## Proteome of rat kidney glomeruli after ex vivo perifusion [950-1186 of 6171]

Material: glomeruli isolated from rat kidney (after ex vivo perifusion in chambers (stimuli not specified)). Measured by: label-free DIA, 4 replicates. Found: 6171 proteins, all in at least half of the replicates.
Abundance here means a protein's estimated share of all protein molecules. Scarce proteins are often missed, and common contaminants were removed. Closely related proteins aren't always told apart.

| gene | accession | protein | amount (ppm) |
| --- | --- | --- | --- |
| Rhog | Q32PX6 | Ras homolog family member G | 95 |
| Pdcd10 | Q6NX65 | Programmed cell death protein 10 | 95 |
| Pabpc1 | Q9EPH8 | Polyadenylate-binding protein 1 | 95 |
| Serpina1 | P17475 | Alpha-1-antiproteinase | 95 |
| Ruvbl1 | P60123 | RuvB-like 1 | 95 |
| Myo1b | Q05096 | Unconventional myosin-Ib | 95 |
| Hsdl2 | Q4V8F9 | Hydroxysteroid dehydrogenase-like protein 2 | 95 |
| Fubp1 | Q32PX7 | Far upstream element-binding protein 1 | 95 |
| Palld | P0C5E3 | Palladin | 94 |
| Bdh1 | P29147 | D-beta-hydroxybutyrate dehydrogenase, mitochondrial | 94 |
| Txn2 | P97615 | Thioredoxin, mitochondrial | 94 |
| Q642A4 | Q642A4 | UPF0598 protein C8orf82 homolog | 94 |
| Msra | Q923M1 | Mitochondrial peptide methionine sulfoxide reductase | 94 |
| Ckap4 | D3ZH41 | Cytoskeleton-associated protein 4 | 93 |
| Acad9 | B1WC61 | Complex I assembly factor ACAD9, mitochondrial | 93 |
| Lima1 | F1LR10 | LIM domain and actin-binding protein 1 | 93 |
| Entpd1 | P97687 | Ectonucleoside triphosphate diphosphohydrolase 1 | 93 |
| Apoh | P26644 | Beta-2-glycoprotein 1 | 93 |
| Atp2a1 | Q64578 | Sarcoplasmic/endoplasmic reticulum calcium ATPase 1 | 93 |
| Cyb5r1 | Q5EB81 | NADH-cytochrome b5 reductase 1 | 92 |
| Uqcc1 | Q32Q54 | Ubiquinol-cytochrome c reductase complex assembly factor 1 | 92 |
| Mprip | Q9ERE6 | Myosin phosphatase Rho-interacting protein | 92 |
| Pbld | Q68G31 | Phenazine biosynthesis-like domain-containing protein | 92 |
| Tmem33 | Q9Z142 | Transmembrane protein 33 | 92 |
| Alpl | P08289 | Alkaline phosphatase, tissue-nonspecific isozyme | 91 |
| Coa4 | B0K013 | Cytochrome c oxidase assembly factor 4 homolog | 91 |
| Afg3l2 | F1LN92 | AFG3 like matrix AAA peptidase subunit 2 | 91 |
| Sar1b | Q5HZY2 | Small COPII coat GTPase SAR1B | 91 |
| Yes1 | F1LM93 | Tyrosine-protein kinase Yes | 90 |
| Glo1 | Q6P7Q4 | Lactoylglutathione lyase | 90 |
| Hsd17b11 | Q6AYS8 | Estradiol 17-beta-dehydrogenase 11 | 89 |
| Acaa1b | P07871 | 3-ketoacyl-CoA thiolase B, peroxisomal | 89 |
| Srsf10 | A0A8J8XB26 | Serine and arginine rich splicing factor 10 | 89 |
| Lypla1 | P70470 | Acyl-protein thioesterase 1 | 89 |
| Diablol1 | D4A7Z5 | Direct IAP-binding protein with low pI | 89 |
| Itgav | F1LZX9 | Integrin subunit alpha V | 89 |
| Ergic1 | F1LU48 | Endoplasmic reticulum-Golgi intermediate compartment protein | 89 |
| Itm2b | Q5XIE8 | Integral membrane protein 2B | 89 |
| Hsd11b1 | P16232 | 11-beta-hydroxysteroid dehydrogenase 1 | 88 |
| Ctsb | P00787 | Cathepsin B | 88 |
| Gstt2 | P30713 | Glutathione S-transferase theta-2 | 88 |
| Ociad1 | Q5XIG4 | OCIA domain-containing protein 1 | 88 |
| Elob | P62870 | Elongin-B | 88 |
| Sarnp | Q498U4 | SAP domain-containing ribonucleoprotein | 88 |
| Rab18 | Q5EB77 | Ras-related protein Rab-18 | 88 |
| Kmo | O88867 | Kynurenine 3-monooxygenase | 88 |
| Supt4h1 | B5DEM7 | Transcription elongation factor SPT4 | 88 |
| Myo1e | Q63356 | Unconventional myosin-Ie | 88 |
| Pgam5 | Q562B5 | Serine/threonine-protein phosphatase PGAM5, mitochondrial | 87 |
| Ddx17 | E9PT29 | DEAD-box helicase 17 | 87 |
| Isg15 | D4A3X3 | ISG15 ubiquitin-like modifier | 87 |
| Mgst1 | P08011 | Microsomal glutathione S-transferase 1 | 87 |
| Rab5b | A1L1J8 | small monomeric GTPase | 87 |
| Gclm | P48508 | Glutamate--cysteine ligase regulatory subunit | 87 |
| Pa2g4 | Q6AYD3 | Proliferation-associated protein 2G4 | 87 |
| Pdk2 | Q64536 | [Pyruvate dehydrogenase (acetyl-transferring)] kinase isozyme 2, mitochondrial | 87 |
| Eloc | P83941 | Elongin-C | 86 |
| Ap2a1 | A0A8I6A4J2 | AP-2 complex subunit alpha | 86 |
| Snx17 | Q6AYS6 | Sorting nexin-17 | 86 |
| Dysf | A0A8I5ZKQ3 | Dysferlin | 86 |
| Lrrc59 | Q5RJR8 | Leucine-rich repeat-containing protein 59 | 86 |
| Slc25a12 | F1LX07 | Electrogenic aspartate/glutamate antiporter SLC25A12, mitochondrial | 86 |
| Elavl1 | B5DF91 | ELAV-like protein 1 | 86 |
| Eml1 | Q4V8C3 | Echinoderm microtubule-associated protein-like 1 | 85 |
| Pah | P04176 | Phenylalanine-4-hydroxylase | 85 |
| Gnai3 | P08753 | Guanine nucleotide-binding protein G(i) subunit alpha-3 | 85 |
| Pgd | P85968 | 6-phosphogluconate dehydrogenase, decarboxylating | 85 |
| Csnk2a1 | P19139 | Casein kinase II subunit alpha | 85 |
| Rap2a | A0A0G2JTW1 | Ras-related protein Rap-2 | 85 |
| Ywhah | P68511 | 14-3-3 protein eta | 85 |
| Dag1 | F1M8K0 | Dystroglycan 1 | 85 |
| Rps10 | P63326 | Small ribosomal subunit protein eS10 | 85 |
| Ddc | P14173 | Aromatic-L-amino-acid decarboxylase | 85 |
| Ssr4 | Q07984 | Translocon-associated protein subunit delta | 85 |
| Hnrnpr | Q566E4 | Heterogeneous nuclear ribonucleoprotein R | 84 |
| Igfbp6 | P35572 | Insulin-like growth factor-binding protein 6 | 84 |
| Blvrb | A0A8I6AHQ8 | Biliverdin reductase B | 84 |
| Tmed2 | Q63524 | Transmembrane emp24 domain-containing protein 2 | 84 |
| Apool | A0A8J8YNE4 | MICOS complex subunit | 84 |
| Tspan7 | B0BNE7 | Tetraspanin | 84 |
| Slc25a45 | D3ZL04 | Solute carrier family 25, member 45 | 84 |
| Nrm | Q6MG14 | Nurim | 83 |
| Cp | P13635 | Ceruloplasmin | 83 |
| Ehd2 | Q4V8H8 | EH domain-containing protein 2 | 83 |
| Ncln | Q5XIA1 | BOS complex subunit NCLN | 83 |
| Q63010 | Q63010 | Liver carboxylesterase B-1 | 83 |
| Txnl1 | Q920J4 | Thioredoxin-like protein 1 | 83 |
| Prpf19 | Q9JMJ4 | Pre-mRNA-processing factor 19 | 82 |
| Lsm8 | A6IE42 | U6 snRNA-associated Sm-like protein LSm8 | 82 |
| Cyfip1 | D4A8H8 | Cytoplasmic FMR1-interacting protein | 82 |
| Cbr4 | Q7TS56 | 3-oxoacyl-[acyl-carrier-protein] reductase | 82 |
| Gpd1 | O35077 | Glycerol-3-phosphate dehydrogenase [NAD(+)], cytoplasmic | 82 |
| Snd1 | Q66X93 | Staphylococcal nuclease domain-containing protein 1 | 82 |
| F11r | Q9JHY1 | Junctional adhesion molecule A | 82 |
| Nipsnap1 | G3V728 | Nipsnap homolog 1 | 82 |
| Erh | A0A8I6AFK4 | Enhancer of rudimentary homolog | 82 |
| Glyatl1 | B1H250 | Glycine N-acyltransferase-like protein | 82 |
| Cpt2 | P18886 | Carnitine O-palmitoyltransferase 2, mitochondrial | 82 |
| Dars1 | P15178 | Aspartate--tRNA ligase, cytoplasmic | 82 |
| Snx9 | B0BNM3 | Sorting nexin | 81 |
| Atp2a3 | P18596 | Sarcoplasmic/endoplasmic reticulum calcium ATPase 3 | 81 |
| Dab2 | O88797 | Disabled homolog 2 | 81 |
| Arrb1 | P29066 | Beta-arrestin-1 | 80 |
| Uggt1 | Q9JLA3 | UDP-glucose:glycoprotein glucosyltransferase 1 | 80 |
| Lmo7 | A0A0G2K8R3 | LIM domain 7 | 80 |
| Manf | P0C5H9 | Mesencephalic astrocyte-derived neurotrophic factor | 80 |
| Esam | Q6AYD4 | Endothelial cell-selective adhesion molecule | 80 |
| Tpt1 | P63029 | Translationally-controlled tumor protein | 80 |
| Fmnl2 | A0A8I6AV50 | Formin-like 2 | 80 |
| Cbr1 | P47727 | Carbonyl reductase [NADPH] 1 | 80 |
| Hspa4 | O88600 | Heat shock 70 kDa protein 4 | 79 |
| Kras | P08644 | GTPase KRas | 79 |
| Hnrnpf | Q794E4 | Heterogeneous nuclear ribonucleoprotein F | 79 |
| Glb1 | D3ZUM4 | Beta-galactosidase | 79 |
| Serpina4 | Q5M8C3 | Serpin family A member 4 | 79 |
| Hexb | Q6AXR4 | Beta-hexosaminidase subunit beta | 78 |
| Rasip1 | A0A8L2QHS0 | Ras interacting protein 1 | 78 |
| Gcsh | Q5I0P2 | Glycine cleavage system H protein, mitochondrial | 78 |
| Aco1 | Q63270 | Cytoplasmic aconitate hydratase | 78 |
| Pxn | Q66H76 | Paxillin | 78 |
| D2hgdh | P84850 | D-2-hydroxyglutarate dehydrogenase, mitochondrial | 78 |
| Cryab | P23928 | Alpha-crystallin B chain | 78 |
| Timm21 | Q5U2X7 | Mitochondrial import inner membrane translocase subunit Tim21 | 78 |
| Basp1 | Q05175 | Brain acid soluble protein 1 | 78 |
| Gstm2 | P08010 | Glutathione S-transferase Mu 2 | 77 |
| Hnrnpul2 | D4ABT8 | Heterogeneous nuclear ribonucleoprotein U-like 2 | 77 |
| Actr1b | F7F067 | Actin related protein 1B | 77 |
| Slc5a12 | A0A8I6ARH5 | Solute carrier family 5 member 12 | 77 |
| Adh5 | P12711 | Alcohol dehydrogenase class-3 | 77 |
| Bckdhb | P35738 | 2-oxoisovalerate dehydrogenase subunit beta, mitochondrial | 77 |
| Twf1 | Q5RJR2 | Twinfilin-1 | 77 |
| Lmcd1 | Q6AYF2 | LIM and cysteine-rich domains 1 | 76 |
| Dcxr | Q920P0 | L-xylulose reductase | 76 |
| Syncrip | Q7TP47 | Heterogeneous nuclear ribonucleoprotein Q | 76 |
| Lamp1 | P14562 | Lysosome-associated membrane glycoprotein 1 | 76 |
| Ppic | Q6AYQ9 | Peptidyl-prolyl cis-trans isomerase | 76 |
| H1-1 | D4A3K5 | Histone H1.1 | 75 |
| Pmpcb | Q03346 | Mitochondrial-processing peptidase subunit beta | 75 |
| Krt19 | Q63279 | Keratin, type I cytoskeletal 19 | 75 |
| Thsd7a | F1MA97 | Thrombospondin type 1 domain containing 7A | 75 |
| Dync1li1 | Q9QXU8 | Cytoplasmic dynein 1 light intermediate chain 1 | 75 |
| Car14 | A0A8I6GAJ9 | Carbonic anhydrase 14 | 75 |
| Icam1 | Q00238 | Intercellular adhesion molecule 1 | 75 |
| Lyn | Q07014 | Tyrosine-protein kinase Lyn | 75 |
| Nop10 | D3ZMP6 | Nucleolar protein 10 | 75 |
| Tfam | Q91ZW1 | Transcription factor A, mitochondrial | 75 |
| Dnpep | A0A8I6ABE2 | Aspartyl aminopeptidase | 74 |
| Cox6a1 | P10818 | Cytochrome c oxidase subunit 6A1, mitochondrial | 74 |
| Magt1 | O35777 | Dolichyl-diphosphooligosaccharide--protein glycosyltransferase subunit MAGT1 | 74 |
| Rab21 | Q6AXT5 | Ras-related protein Rab-21 | 74 |
| Gpx4 | P36970 | Phospholipid hydroperoxide glutathione peroxidase | 74 |
| Col4a4 | A0A0G2K742 | Collagen type IV alpha 4 chain | 74 |
| Tmx3 | M0R402 | protein disulfide-isomerase | 74 |
| Ppp3ca | P63329 | Protein phosphatase 3 catalytic subunit alpha | 74 |
| Mapk1 | P63086 | Mitogen-activated protein kinase 1 | 74 |
| Jup | Q6P0K8 | Junction plakoglobin | 73 |
| Sf3b6 | M0R835 | Splicing factor 3B, subunit 6 | 73 |
| Nedd8 | Q71UE8 | Ubiquitin-like protein NEDD8 | 73 |
| Psmb4 | P34067 | Proteasome subunit beta type-4 | 73 |
| Clint1 | A0A0G2JW94 | Clathrin interactor 1 | 73 |
| Iars2 | A0A0G2K261 | isoleucine--tRNA ligase | 73 |
| Ddn | P50617 | Dendrin | 72 |
| Iscu | B2RZ79 | Iron-sulfur cluster assembly enzyme | 72 |
| Raly | A0A0G2K974 | RALY heterogeneous nuclear ribonucleoprotein | 72 |
| Snrpf | D4AAT4 | Sm protein F | 72 |
| Uba1 | Q5U300 | Ubiquitin-like modifier-activating enzyme 1 | 72 |
| Bgn | P47853 | Biglycan | 72 |
| Rps17 | P04644 | Small ribosomal subunit protein eS17 | 72 |
| Mrps23 | D3ZIN7 | Mitochondrial ribosomal protein S23 | 71 |
| Copa | A0A8I5ZNF1 | Coatomer subunit alpha | 71 |
| A1m | Q63041 | Alpha-1-macroglobulin | 71 |
| Mgst3 | D4ADS4 | Microsomal glutathione S-transferase 3 | 71 |
| Pdlim1 | P52944 | PDZ and LIM domain protein 1 | 71 |
| Mapt | P19332 | Microtubule-associated protein tau | 71 |
| Esd | B0BNE5 | S-formylglutathione hydrolase | 71 |
| Brk1 | D3ZUP5 | BRICK1 subunit of SCAR/WAVE actin nucleating complex | 71 |
| Adam10 | Q10743 | Disintegrin and metalloproteinase domain-containing protein 10 | 71 |
| Erg28 | D3ZBN4 | Ergosterol biosynthesis 28 homolog | 71 |
| Add3 | Q62847 | Gamma-adducin | 71 |
| Spcs2 | D3ZD11 | Signal peptidase complex subunit 2 | 71 |
| Cd81 | Q62745 | CD81 antigen | 71 |
| Rpl30 | P62890 | Large ribosomal subunit protein eL30 | 70 |
| Impa1 | P97697 | Inositol monophosphatase 1 | 70 |
| RT1-Bb | P29826 | Rano class II histocompatibility antigen, B-1 beta chain | 70 |
| Copz1 | A0A8I6GK73 | Coatomer subunit zeta | 70 |
| Psmc2 | Q63347 | 26S proteasome regulatory subunit 7 | 70 |
| Mylk | D3ZFU9 | Myosin light chain kinase, smooth muscle | 70 |
| Efhd2 | Q4FZY0 | EF-hand domain-containing protein D2 | 70 |
| Kif5b | Q2PQA9 | Kinesin-1 heavy chain | 70 |
| Rapgef3 | Q9Z1C8 | Rap guanine nucleotide exchange factor 3 | 70 |
| Atl3 | Q0ZHH6 | Atlastin-3 | 69 |
| Chmp1b2 | G3V6A6 | Charged multivesicular body protein 1B2 | 69 |
| Bcat2 | O35854 | Branched-chain-amino-acid aminotransferase, mitochondrial | 69 |
| Tmed5 | Q6AXN3 | Transmembrane emp24 domain-containing protein 5 | 69 |
| Mapk3 | P21708 | Mitogen-activated protein kinase 3 | 69 |
| Psmb5 | P28075 | Proteasome subunit beta type-5 | 69 |
| Tmem160 | D3ZZU4 | Transmembrane protein 160 | 69 |
| Coq7 | Q63619 | NADPH-dependent 3-demethoxyubiquinone 3-hydroxylase, mitochondrial | 69 |
| Ag2 | A8IHN8 | Uncharacterized protein C11orf96 homolog | 69 |
| Crym | Q9QYU4 | Ketimine reductase mu-crystallin | 69 |
| Shmt1 | A0A8I5ZKU9 | Serine hydroxymethyltransferase | 68 |
| Ndufaf4 | Q9NQR8 | NADH dehydrogenase [ubiquinone] 1 alpha subcomplex assembly factor 4 | 68 |
| Rhob | P62747 | Rho-related GTP-binding protein RhoB | 68 |
| Tmt1a | Q3KRE2 | Methyltransferase like 7A | 68 |
| Emd | Q63190 | Emerin | 68 |
| Sorbs3 | A6HTJ5 | Sorbin and SH3 domain containing 3 | 68 |
| Vamp2 | P63045 | Vesicle-associated membrane protein 2 | 68 |
| Cryl1 | Q811X6 | Lambda-crystallin homolog | 68 |
| Inmt | D3ZNJ5 | Indolethylamine N-methyltransferase | 68 |
| Gnaq | P82471 | Guanine nucleotide-binding protein G(q) subunit alpha | 68 |
| Surf1 | Q9QXU2 | Surfeit locus protein 1 | 67 |
| Prkar2a | P12368 | cAMP-dependent protein kinase type II-alpha regulatory subunit | 67 |
| Endod1 | D3ZIP8 | Endonuclease domain containing 1 | 67 |
| Grb2 | P62994 | Growth factor receptor-bound protein 2 | 67 |
| Lman1 | Q62902 | Protein ERGIC-53 | 67 |
| Crat | Q704S8 | Carnitine O-acetyltransferase | 67 |
| Dnajc3 | Q9R0T3 | DnaJ homolog subfamily C member 3 | 67 |
| Fcer1g | P20411 | High affinity immunoglobulin epsilon receptor subunit gamma | 67 |
| Coro1c | A0A8I6ANC4 | Coronin | 66 |
| Stx4 | Q08850 | Syntaxin-4 | 66 |
| Cmtm4 | D4A110 | CKLF-like MARVEL transmembrane domain containing 4 | 66 |
| Glg1 | Q62638 | Golgi apparatus protein 1 | 66 |
| Nenf | Q6IUR5 | Neudesin | 66 |
| Sfxn2 | A0A8I6G419 | Sidoreflexin | 66 |
| L2hgdh | D3ZVS2 | L-2-hydroxyglutarate dehydrogenase, mitochondrial | 66 |
| Fmo4 | Q8K4B7 | Dimethylaniline monooxygenase [N-oxide-forming] 4 | 66 |
| Bdh2 | D4A1J4 | Dehydrogenase/reductase SDR family member 6 | 66 |
| Pon2 | Q6AXM8 | Serum paraoxonase/arylesterase 2 | 66 |
| Fuca1 | P17164 | Tissue alpha-L-fucosidase | 66 |
| Q5U2Q3 | Q5U2Q3 | Ester hydrolase C11orf54 homolog | 66 |
| Sdcbp | Q9JI92 | Syntenin-1 | 65 |
| Get3 | G3V9T7 | ATPase Get3 | 65 |
| Hagh | O35952 | Hydroxyacylglutathione hydrolase, mitochondrial | 65 |
| Aldh1a1 | P51647 | Aldehyde dehydrogenase 1A1 | 65 |
| Eif3l | G3V7G9 | Eukaryotic translation initiation factor 3 subunit L | 65 |
| Cd2ap | F1LRS8 | CD2-associated protein | 65 |
| Nckap1 | P55161 | Nck-associated protein 1 | 65 |